**vdac2 Non-selective voltage-gated ion channel VDAC2 in Danio rerio**

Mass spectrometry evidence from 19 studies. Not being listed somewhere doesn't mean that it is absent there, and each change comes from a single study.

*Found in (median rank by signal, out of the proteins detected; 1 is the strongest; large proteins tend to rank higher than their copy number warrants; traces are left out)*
- ventricle [no. 39 of 5000 (1 study)]
- larval trunk [no. 47 of 5700 (1 study)]
- atrium [no. 53 of 5300 (1 study)]
- sperm [no. 77 of 4700 (1 study)]
- PAC2 cells [no. 110 of 6400 (1 study)]
- testis [no. 46 of 1100 (1 study)]
- heart ventricle [no. 35 of 440 (1 study)]
- larva [no. 67 of 1300 (1 study)]
- heart atrium [no. 63 of 830 (1 study)]
- heart [no. 79 of 1200 (1 study)]
- embryo [no. 160 of 2700 (2 studies, 80 to 240)]
- endothelial cells [no. 140 of 2000 (1 study)]
- liver [no. 200 of 3000 (2 studies, 120 to 270)]
- eye [no. 150 of 1700 (2 studies, 120 to 190)]
- gut [no. 100 of 480 (1 study)]
- telencephalon [no. 130 of 700 (1 study)]
- medulla oblongata [no. 140 of 580 (1 study)]
- tectum and habenula [no. 170 of 720 (1 study)]

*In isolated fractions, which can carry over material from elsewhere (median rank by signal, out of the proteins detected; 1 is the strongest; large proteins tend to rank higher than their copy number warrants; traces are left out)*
- heart ventricle, decellularized extracellular matrix [no. 15 of 360 (1 study)]
- skeletal muscle, mitochondria [no. 33 of 1100 (1 study)]
- heart ventricle, half-decellularized extracellular matrix [no. 24 of 370 (1 study)]
- retina photoreceptors, outer segments [no. 61 of 1000 (1 study)]
- brain, myelin [no. 63 of 480 (1 study)]

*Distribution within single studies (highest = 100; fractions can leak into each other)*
- fractions of heart ventricle: decellularized extracellular matrix 100, half-decellularized extracellular matrix 57, whole 31

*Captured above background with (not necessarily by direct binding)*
- ventricles of adult zebrafish hearts | fully decellularized vs native whole ventricles | 2.9× (n=3)
- ventricles of adult zebrafish hearts | half-decellularized vs native whole ventricles | 1.9× (n=3)